# Arabinonic acid

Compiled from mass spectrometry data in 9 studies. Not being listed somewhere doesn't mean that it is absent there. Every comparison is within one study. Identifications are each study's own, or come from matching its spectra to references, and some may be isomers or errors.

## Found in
saliva (Homo sapiens)  1 study
A549 cells (Homo sapiens)  1 study
A549 cells (Homo sapiens with Rickettsia parkeri)  1 study
urine (Homo sapiens)  1 study
IMR-90 cells (Homo sapiens)  1 study
hippocampus (Mus musculus)  1 study
hypothalamus (Mus musculus)  1 study
medulla (Mus musculus)  1 study
midbrain (Mus musculus)  1 study
olfactory bulb (Mus musculus)  1 study
pons (Mus musculus)  1 study
thalamus (Mus musculus)  1 study
basal ganglia (Mus musculus)  1 study
macrophages (Mus musculus)  1 study
CD8+ T cells (Mus musculus)  1 study

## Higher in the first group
feces of female C57BL/6J mice bearing subcutaneous tumors; high-cellulose purified diet vs low-fiber purified diet, both with anti-PD-1: 6.6× (n=6)
feces of female C57BL/6J mice bearing subcutaneous tumors; high-cellulose purified diet with 1.9% inulin vs low-fiber purified diet, both with anti-PD-1: 26× (n=6)
feces of female C57BL/6J mice bearing subcutaneous tumors; high-cellulose purified diet with 8% inulin vs low-fiber purified diet, both with anti-PD-1: 36× (n=6)

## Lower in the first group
culture supernatant of Eggerthella lenta in defined EDM1 medium; AB8n2 culture vs uninoculated medium, both with 1 mM acetate at 50 h: 4.7× (n=3)